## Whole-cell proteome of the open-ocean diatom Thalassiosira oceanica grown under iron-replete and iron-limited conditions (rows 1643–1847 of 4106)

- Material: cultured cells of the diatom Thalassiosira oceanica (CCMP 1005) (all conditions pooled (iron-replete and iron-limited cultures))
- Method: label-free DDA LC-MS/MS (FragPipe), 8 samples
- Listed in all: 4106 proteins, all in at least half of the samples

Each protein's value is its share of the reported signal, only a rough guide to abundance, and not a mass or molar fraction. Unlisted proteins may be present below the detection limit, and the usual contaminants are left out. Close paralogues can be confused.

| Rank | Gene | Protein id | Name | Share (ppm) | Found in |
| --- | --- | --- | --- | --- | --- |
| 1643 | THAOC_08233 | K0SVH3 | FAS1 domain-containing protein | 37 | 8/8 |
| 1644 | THAOC_21195 | K0SCM1 | ISIP2 protein | 36 | 7/8 |
| 1645 | THAOC_31575 | K0RS81 | Non-ribosomal peptide synthetase | 36 | 7/8 |
| 1646 | THAOC_11524 | K0SQ21 | Uncharacterized protein | 36 | 8/8 |
| 1647 | THAOC_34669 | K0RC67 | SnoaL-like domain-containing protein | 36 | 8/8 |
| 1648 | THAOC_13350 | K0T5V1 | Clathrin light chain | 36 | 8/8 |
| 1649 | THAOC_01550 | K0TDD5 | Uncharacterized protein | 36 | 8/8 |
| 1650 | THAOC_08385 | K0SZ59 | Transmembrane protein 43 | 36 | 8/8 |
| 1651 | THAOC_05805 | K0T1Y2 | Heme-binding protein | 36 | 8/8 |
| 1652 | THAOC_31830 | K0RAI8 | Pyruvate kinase | 36 | 8/8 |
| 1653 | THAOC_32125 | K0R7T7 | Sod_Cu domain-containing protein | 36 | 8/8 |
| 1654 | THAOC_09830 | K0TEI4 | Proteasome subunit beta | 36 | 8/8 |
| 1655 | THAOC_21491 | K0RZA1 | Nucleoside diphosphate kinase-like domain-containing protein | 36 | 8/8 |
| 1656 | THAOC_17355 | K0SM97 | SnoaL-like domain-containing protein | 36 | 8/8 |
| 1657 | THAOC_27384 | K0RLT9 | Uncharacterized protein | 36 | 8/8 |
| 1658 | THAOC_35559 | K0RGW4 | EF-hand domain-containing protein | 36 | 8/8 |
| 1659 | THAOC_05511 | K0TGW5 | 2-C-methyl-D-erythritol 4-phosphate cytidylyltransferase | 36 | 7/8 |
| 1660 | THAOC_13120 | K0SY93 | PAS domain-containing protein | 36 | 8/8 |
| 1661 | THAOC_03547 | K0TCA2 | PCI domain-containing protein | 36 | 8/8 |
| 1662 | THAOC_12898 | K0T731 | Calmodulin | 36 | 8/8 |
| 1663 | THAOC_34421 | K0RCT2 | Uncharacterized protein | 36 | 8/8 |
| 1664 | THAOC_02052 | K0TQK4 | serine--tRNA ligase | 36 | 8/8 |
| 1665 | THAOC_01347 | K0THF6 | EFG_C domain-containing protein | 36 | 7/8 |
| 1666 | THAOC_28363 | K0RF72 | Uncharacterized protein | 36 | 7/8 |
| 1667 | THAOC_22587 | K0RY17 | aspartate carbamoyltransferase | 36 | 8/8 |
| 1668 | THAOC_27501 | K0RIR9 | Iron-binding zinc finger CDGSH type domain-containing protein | 36 | 8/8 |
| 1669 | THAOC_31977 | K0R724 | 1,3-beta-glucan synthase subunit FKS1-like domain-containing protein | 36 | 8/8 |
| 1670 | THAOC_12736 | K0SLZ3 | Phospholipid/glycerol acyltransferase domain-containing protein | 36 | 8/8 |
| 1671 | THAOC_11088 | K0SNH8 | SHSP domain-containing protein | 36 | 8/8 |
| 1672 | THAOC_04382 | K0T8T1 | Pept_C1 domain-containing protein | 36 | 5/8 |
| 1673 | rps12 | E7BWP3 | 30S ribosomal protein S12, chloroplastic | 36 | 8/8 |
| 1674 | THAOC_16426 | K0S9U6 | DUF1279 domain-containing protein | 36 | 8/8 |
| 1675 | THAOC_08695 | K0SYC7 | 3HCDH_N domain-containing protein | 36 | 8/8 |
| 1676 | THAOC_22660 | K0S8T6 | Methyltransferase domain-containing protein | 35 | 8/8 |
| 1677 | THAOC_28865 | K0RSL1 | Uncharacterized protein | 35 | 8/8 |
| 1678 | THAOC_17315 | K0SUY8 | Uncharacterized protein | 35 | 8/8 |
| 1679 | THAOC_34125 | K0RDS0 | WSC domain-containing protein | 35 | 8/8 |
| 1680 | THAOC_01094 | K0TR33 | PI3K/PI4K domain-containing protein | 35 | 8/8 |
| 1681 | THAOC_01805 | K0TQQ0 | Serine/threonine-protein phosphatase | 35 | 8/8 |
| 1682 | THAOC_02590 | K0TLX4 | Uncharacterized protein | 35 | 8/8 |
| 1683 | THAOC_08309 | K0SVB5 | HOOK domain-containing protein | 35 | 8/8 |
| 1684 | THAOC_11294 | K0SN13 | Ribosomal protein L7Ae/L30e/S12e/Gadd45 domain-containing protein | 35 | 8/8 |
| 1685 | THAOC_14263 | K0SHU0 | Enhancer of mRNA-decapping protein 4 C-terminal domain-containing protein | 35 | 7/8 |
| 1686 | THAOC_10240 | K0SUE7 | Glucose-6-phosphate isomerase | 35 | 8/8 |
| 1687 | THAOC_24233 | K0RSC9 | Uncharacterized protein | 35 | 8/8 |
| 1688 | THAOC_13538 | K0T5B1 | SKI-interacting protein SKIP SNW domain-containing protein | 35 | 8/8 |
| 1689 | THAOC_07442 | K0T0C8 | Pyruvate kinase | 35 | 8/8 |
| 1690 | THAOC_11304 | K0TAY5 | WW domain-containing protein | 35 | 8/8 |
| 1691 | THAOC_19643 | K0SGG8 | Dynein heavy chain coiled coil stalk domain-containing protein | 35 | 7/8 |
| 1692 | THAOC_31388 | K0RBV4 | Uncharacterized protein | 35 | 8/8 |
| 1693 | THAOC_03138 | K0TLA7 | Methyltransferase FkbM domain-containing protein | 35 | 8/8 |
| 1694 | THAOC_33107 | K0R7T4 | Chalcone isomerase domain-containing protein | 35 | 8/8 |
| 1695 | THAOC_15575 | K0SFJ5 | ABC transporter domain-containing protein | 35 | 8/8 |
| 1696 | THAOC_08584 | K0SYN0 | ABC transporter domain-containing protein | 35 | 8/8 |
| 1697 | THAOC_15677 | K0SE78 | Uncharacterized protein | 35 | 8/8 |
| 1698 | THAOC_00853 | K0TIC6 | Adenosine kinase | 35 | 8/8 |
| 1699 | THAOC_07811 | K0TBJ8 | Macrocin O-methyltransferase | 35 | 8/8 |
| 1700 | THAOC_24768 | K0S9Q6 | dolichyl-diphosphooligosaccharide--protein glycotransferase | 35 | 8/8 |
| 1701 | THAOC_03879 | K0TKA1 | NUP50 domain-containing protein | 35 | 8/8 |
| 1702 | THAOC_13196 | K0SKP9 | Ras-related protein Rab-1 | 34 | 8/8 |
| 1703 | THAOC_31545 | K0RB83 | 1-deoxy-D-xylulose-5-phosphate reductoisomerase | 34 | 8/8 |
| 1704 | THAOC_13936 | K0SIW0 | Peptidase_M16 domain-containing protein | 34 | 8/8 |
| 1705 | THAOC_35263 | K0RHH8 | Uncharacterized protein | 34 | 8/8 |
| 1706 | THAOC_30654 | K0RUM7 | Electron transfer flavoprotein alpha/beta-subunit N-terminal domain-containing protein | 34 | 8/8 |
| 1707 | THAOC_04764 | K0T4D6 | Amino acid transporter transmembrane domain-containing protein | 34 | 8/8 |
| 1708 | THAOC_13191 | K0SKQ3 | aminoacyl-tRNA hydrolase | 34 | 7/8 |
| 1709 | THAOC_02410 | K0TAS7 | SRP54-type proteins GTP-binding domain-containing protein | 34 | 8/8 |
| 1710 | THAOC_18947 | K0SI44 | Uncharacterized protein | 34 | 8/8 |
| 1711 | THAOC_03382 | K0TL11 | PPM-type phosphatase domain-containing protein | 34 | 8/8 |
| 1712 | THAOC_00523 | K0TP41 | Peptidase A1 domain-containing protein | 34 | 8/8 |
| 1713 | THAOC_32273 | K0R9I2 | PH domain-containing protein | 34 | 8/8 |
| 1714 | THAOC_36042 | K0R0V2 | Vta1/callose synthase N-terminal domain-containing protein | 34 | 8/8 |
| 1715 | THAOC_08808 | K0SWT6 | Alternative oxidase | 34 | 8/8 |
| 1716 | THAOC_02367 | K0TQE2 | Golgin-84 | 34 | 8/8 |
| 1717 | THAOC_10042 | K0T641 | Uncharacterized protein | 34 | 8/8 |
| 1718 | THAOC_15402 | K0T0A4 | Uncharacterized protein | 34 | 8/8 |
| 1719 | THAOC_15337 | K0T0G4 | SMC hinge domain-containing protein | 34 | 8/8 |
| 1720 | THAOC_33451 | K0R456 | Isochorismatase-like domain-containing protein | 34 | 8/8 |
| 1721 | THAOC_09443 | K0SWG5 | Uncharacterized protein | 33 | 8/8 |
| 1722 | THAOC_15317 | K0SG70 | SCP domain-containing protein | 33 | 8/8 |
| 1723 | THAOC_30777 | K0RAQ1 | Dihydroxy-acid dehydratase | 33 | 8/8 |
| 1724 | THAOC_11971 | K0T922 | AMP-dependent synthetase/ligase domain-containing protein | 33 | 8/8 |
| 1725 | THAOC_03271 | K0T899 | Electron transfer flavoprotein subunit beta | 33 | 8/8 |
| 1726 | THAOC_28202 | K0RFJ2 | Amino_oxidase domain-containing protein | 33 | 8/8 |
| 1727 | THAOC_10991 | K0TBN8 | RRM domain-containing protein | 33 | 8/8 |
| 1728 | THAOC_07713 | K0SWU7 | AAA+ ATPase domain-containing protein | 33 | 8/8 |
| 1729 | THAOC_06072 | K0T5J1 | orotidine-5'-phosphate decarboxylase | 33 | 8/8 |
| 1730 | THAOC_12870 | K0SLP7 | Glutamine amidotransferase type-2 domain-containing protein | 33 | 8/8 |
| 1731 | THAOC_27971 | K0RGB0 | Uncharacterized protein | 33 | 7/8 |
| 1732 | THAOC_20989 | K0S224 | Enoyl reductase (ER) domain-containing protein | 33 | 8/8 |
| 1733 | THAOC_09567 | K0SSE5 | Glutamate/phenylalanine/leucine/valine dehydrogenase C-terminal domain-containing protein | 33 | 7/8 |
| 1734 | THAOC_34458 | K0R2H3 | NAD(P)-binding domain-containing protein | 33 | 8/8 |
| 1735 | THAOC_11921 | K0SNZ7 | NAD(P)-binding domain-containing protein | 33 | 8/8 |
| 1736 | THAOC_11293 | K0TB00 | (d)CMP kinase | 33 | 8/8 |
| 1737 | THAOC_09789 | K0TEN4 | Uncharacterized protein | 33 | 8/8 |
| 1738 | THAOC_10304 | K0T595 | Tyrosine specific protein phosphatases domain-containing protein | 33 | 8/8 |
| 1739 | THAOC_27375 | K0S2Z6 | Uncharacterized protein | 33 | 8/8 |
| 1740 | THAOC_35847 | K0R9D4 | Transmembrane protein | 33 | 7/8 |
| 1741 | THAOC_34966 | K0RIB1 | guanylate kinase | 33 | 8/8 |
| 1742 | THAOC_01158 | K0TIX5 | AMP-dependent synthetase/ligase domain-containing protein | 33 | 8/8 |
| 1743 | THAOC_10268 | K0T5D9 | Uncharacterized protein | 33 | 8/8 |
| 1744 | THAOC_12989 | K0SIR0 | EF-hand domain-containing protein | 33 | 8/8 |
| 1745 | THAOC_32007 | K0R841 | purine-nucleoside phosphorylase | 32 | 6/8 |
| 1746 | THAOC_18545 | K0SJ34 | DUF2470 domain-containing protein | 32 | 8/8 |
| 1747 | THAOC_05060 | K0TN99 | EF-hand domain-containing protein | 32 | 8/8 |
| 1748 | THAOC_28581 | K0RTI2 | Uncharacterized protein | 32 | 8/8 |
| 1749 | THAOC_34462 | K0R4V9 | Uncharacterized protein | 32 | 8/8 |
| 1750 | THAOC_04766 | K0TNJ6 | Uncharacterized protein | 32 | 8/8 |
| 1751 | THAOC_37889 | K0QYC0 | Prolyl endopeptidase | 32 | 8/8 |
| 1752 | THAOC_09488 | K0TFH9 | Indole-3-glycerol-phosphate synthase | 32 | 8/8 |
| 1753 | THAOC_33734 | K0R3N9 | GSDH domain-containing protein | 32 | 8/8 |
| 1754 | THAOC_02237 | K0TG43 | AAA+ ATPase domain-containing protein | 32 | 8/8 |
| 1755 | THAOC_09222 | K0SX29 | Uncharacterized protein | 32 | 8/8 |
| 1756 | THAOC_37908 | K0RAV9 | CBS domain-containing protein | 32 | 8/8 |
| 1757 | THAOC_02833 | K0TQ52 | Mitochondrial carrier protein | 32 | 8/8 |
| 1758 | THAOC_32877 | K0R531 | Uncharacterized protein | 32 | 8/8 |
| 1759 | THAOC_11955 | K0T936 | Fes1 domain-containing protein | 32 | 8/8 |
| 1760 | THAOC_03593 | K0TPQ6 | GB1/RHD3-type G domain-containing protein | 32 | 8/8 |
| 1761 | THAOC_04348 | K0T5F3 | TLDc domain-containing protein | 32 | 7/8 |
| 1762 | THAOC_17180 | K0SVK8 | peptidylprolyl isomerase | 32 | 8/8 |
| 1763 | THAOC_20006 | K0S142 | peptidylprolyl isomerase | 32 | 7/8 |
| 1764 | THAOC_17556 | K0S9A3 | SET domain-containing protein | 32 | 8/8 |
| 1765 | THAOC_18062 | K0S824 | Uncharacterized protein | 32 | 8/8 |
| 1766 | THAOC_19811 | K0SG28 | Glutaredoxin domain-containing protein | 32 | 8/8 |
| 1767 | THAOC_35212 | K0RHP7 | Subtilisin | 32 | 8/8 |
| 1768 | THAOC_04268 | K0T5M6 | Peptidase M16 N-terminal domain-containing protein | 32 | 8/8 |
| 1769 | THAOC_03877 | K0TPG2 | ZZ-type domain-containing protein | 32 | 8/8 |
| 1770 | THAOC_09391 | K0SVA3 | Ion transport domain-containing protein | 32 | 8/8 |
| 1771 | THAOC_08879 | K0T8W4 | Uncharacterized protein | 32 | 8/8 |
| 1772 | THAOC_34881 | K0RIG5 | Ascorbate-dependent monooxygenase | 32 | 6/8 |
| 1773 | THAOC_34710 | K0R230 | Phenylpyruvate tautomerase | 31 | 8/8 |
| 1774 | THAOC_35754 | K0R0E6 | Nop domain-containing protein | 31 | 8/8 |
| 1775 | THAOC_07520 | K0T052 | Uncharacterized protein | 31 | 8/8 |
| 1776 | THAOC_29280 | K0RE90 | DNA-directed RNA polymerases I, II, and III subunit RPABC3 | 31 | 8/8 |
| 1777 | THAOC_23080 | K0RSW7 | SAP domain-containing protein | 31 | 8/8 |
| 1778 | THAOC_33041 | K0R812 | GOLD domain-containing protein | 31 | 8/8 |
| 1779 | THAOC_22471 | K0RWV7 | ubiquitinyl hydrolase 1 | 31 | 8/8 |
| 1780 | THAOC_17988 | K0S997 | RING-type domain-containing protein | 31 | 8/8 |
| 1781 | THAOC_23274 | K0RUW3 | serine--tRNA ligase | 31 | 8/8 |
| 1782 | THAOC_16271 | K0SXY0 | Apple domain-containing protein | 31 | 7/8 |
| 1783 | THAOC_20492 | K0S260 | Roadblock/LAMTOR2 domain-containing protein | 31 | 8/8 |
| 1784 | THAOC_12721 | K0SMY9 | ABC transporter domain-containing protein | 31 | 8/8 |
| 1785 | THAOC_10736 | K0ST36 | 2-methoxy-6-polyprenyl-1,4-benzoquinol methylase, mitochondrial | 31 | 8/8 |
| 1786 | THAOC_32969 | K0RNC5 | Uncharacterized protein | 31 | 7/8 |
| 1787 | THAOC_36257 | K0QZM7 | Uncharacterized protein | 31 | 7/8 |
| 1788 | THAOC_35534 | K0RGX7 | Methyltransferase type 11 domain-containing protein | 31 | 8/8 |
| 1789 | THAOC_02486 | K0TFG7 | riboflavin kinase | 31 | 8/8 |
| 1790 | THAOC_01775 | K0TGD3 | Heme oxygenase | 31 | 8/8 |
| 1791 | THAOC_35020 | K0R1J6 | Peroxisomal membrane protein 2 | 31 | 8/8 |
| 1792 | THAOC_02835 | K0TE54 | DUF6824 domain-containing protein | 31 | 8/8 |
| 1793 | THAOC_06649 | K0T411 | Peptidase S49 domain-containing protein | 31 | 8/8 |
| 1794 | THAOC_12556 | K0SZQ0 | Uncharacterized protein | 31 | 8/8 |
| 1795 | THAOC_37590 | K0QYL1 | Sulfotransfer_1 domain-containing protein | 31 | 7/8 |
| 1796 | THAOC_12562 | K0T7S3 | Uncharacterized protein | 31 | 8/8 |
| 1797 | THAOC_33660 | K0REY9 | 40S ribosomal protein S23 | 30 | 8/8 |
| 1798 | THAOC_20341 | K0S3K3 | Enoyl reductase (ER) domain-containing protein | 30 | 8/8 |
| 1799 | THAOC_13420 | K0SK93 | Anion-transporting ATPase-like domain-containing protein | 30 | 8/8 |
| 1800 | THAOC_02639 | K0TA98 | ATP-dependent RNA helicase | 30 | 8/8 |
| 1801 | THAOC_26639 | K0RJH3 | Uncharacterized protein | 30 | 8/8 |
| 1802 | THAOC_31054 | K0RM55 | Actin | 30 | 8/8 |
| 1803 | THAOC_03188 | K0TCB7 | Mitochondrial import inner membrane translocase subunit | 30 | 7/8 |
| 1804 | THAOC_33386 | K0R584 | LRRNT_2 domain-containing protein | 30 | 8/8 |
| 1805 | THAOC_14799 | K0STW6 | 6-phosphofructo-2-kinase domain-containing protein | 30 | 8/8 |
| 1806 | THAOC_17105 | K0SVP7 | Mitochondrial carrier protein | 30 | 8/8 |
| 1807 | THAOC_15084 | K0SFX9 | TPR_REGION domain-containing protein | 30 | 8/8 |
| 1808 | THAOC_13764 | K0SK77 | Minor histocompatibility antigen H13 | 30 | 7/8 |
| 1809 | THAOC_11212 | K0SQU5 | C3H1-type domain-containing protein | 30 | 8/8 |
| 1810 | psbN | E7BWH3 | Protein PsbN | 30 | 7/8 |
| 1811 | THAOC_02932 | K0TDX0 | methylmalonate-semialdehyde dehydrogenase (CoA acylating) | 30 | 8/8 |
| 1812 | THAOC_35293 | K0RHF7 | PpiC domain-containing protein | 30 | 7/8 |
| 1813 | THAOC_34998 | K0RI90 | SRP_SPB domain-containing protein | 30 | 8/8 |
| 1814 | THAOC_18766 | K0S414 | STI1 domain-containing protein | 30 | 8/8 |
| 1815 | THAOC_21283 | K0SJD9 | STI1 domain-containing protein | 30 | 8/8 |
| 1816 | THAOC_33671 | K0RLL0 | SUN domain-containing protein | 30 | 8/8 |
| 1817 | THAOC_37792 | K0QYF5 | Amine oxidase domain-containing protein | 30 | 8/8 |
| 1818 | THAOC_37605 | K0QYK7 | Calmodulin | 30 | 8/8 |
| 1819 | THAOC_00199 | K3W4H2 | Protein kinase domain-containing protein | 29 | 8/8 |
| 1820 | THAOC_13147 | K0SI96 | Peptidase C1A papain C-terminal domain-containing protein | 29 | 8/8 |
| 1821 | THAOC_16641 | K0SBR4 | Nucleotide-diphospho-sugar transferase domain-containing protein | 29 | 7/8 |
| 1822 | THAOC_31426 | K0RBP2 | Arginine biosynthesis bifunctional protein ArgJ, mitochondrial | 29 | 8/8 |
| 1823 | THAOC_20243 | K0S3T3 | cGMP-dependent protein kinase | 29 | 8/8 |
| 1824 | THAOC_15604 | K0SEI7 | ubiquitinyl hydrolase 1 | 29 | 8/8 |
| 1825 | THAOC_29978 | K0RW05 | DUF7495 domain-containing protein | 29 | 8/8 |
| 1826 | THAOC_12241 | K0SN62 | Uncharacterized protein | 29 | 7/8 |
| 1827 | THAOC_30850 | K0RDA2 | GOLD domain-containing protein | 29 | 8/8 |
| 1828 | THAOC_22874 | K0RXF6 | Uncharacterized protein | 29 | 8/8 |
| 1829 | THAOC_34879 | K0R2R0 | peptide-methionine (S)-S-oxide reductase | 29 | 8/8 |
| 1830 | THAOC_34211 | K0R2W5 | Uncharacterized protein | 29 | 8/8 |
| 1831 | THAOC_31080 | K0RCI5 | Importin N-terminal domain-containing protein | 29 | 8/8 |
| 1832 | THAOC_32963 | K0RND0 | proteasome endopeptidase complex | 29 | 8/8 |
| 1833 | THAOC_15960 | K0SQQ0 | Tyrosine specific protein phosphatases domain-containing protein | 29 | 8/8 |
| 1834 | THAOC_12571 | K0SJN2 | EF-hand domain-containing protein | 29 | 8/8 |
| 1835 | THAOC_25079 | K0RQ89 | SAM domain-containing protein | 29 | 7/8 |
| 1836 | THAOC_07554 | K0T024 | PDZ domain-containing protein | 29 | 8/8 |
| 1837 | THAOC_12795 | K0SJ93 | Cytochrome b-c1 complex subunit Rieske, mitochondrial | 29 | 8/8 |
| 1838 | THAOC_16464 | K0SPG6 | Glyco_trans_4-like_N domain-containing protein | 29 | 8/8 |
| 1839 | THAOC_16241 | K0SY33 | RxLR effector protein | 29 | 7/8 |
| 1840 | THAOC_02316 | K0TFV8 | ABC transporter domain-containing protein | 29 | 8/8 |
| 1841 | THAOC_33508 | K0R701 | Uncharacterized protein | 29 | 8/8 |
| 1842 | THAOC_19209 | K0SPY1 | NAD(P)-binding domain-containing protein | 29 | 8/8 |
| 1843 | THAOC_24911 | K0S2X4 | glucan endo-1,3-beta-D-glucosidase | 29 | 8/8 |
| 1844 | THAOC_29316 | K0RGS4 | WD_REPEATS_REGION domain-containing protein | 29 | 8/8 |
| 1845 | THAOC_06345 | K0TF55 | cGMP-dependent protein kinase | 29 | 8/8 |
| 1846 | THAOC_04035 | K0TPA2 | Threonine/serine exporter-like N-terminal domain-containing protein | 29 | 8/8 |
| 1847 | THAOC_12967 | K0SIT0 | Uncharacterized protein | 29 | 8/8 |